# Mytilus galloprovincialis 60S ribosomal protein L27 (MGAL_10B017705)

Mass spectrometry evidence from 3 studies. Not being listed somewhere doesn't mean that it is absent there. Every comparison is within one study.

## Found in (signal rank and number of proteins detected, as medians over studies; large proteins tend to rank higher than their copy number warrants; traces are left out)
* gill — rank 870 of 3600 (1 study)
* oocytes — rank 770 of 2700 (1 study)
* hemocytes — rank 540 of 1100 (1 study)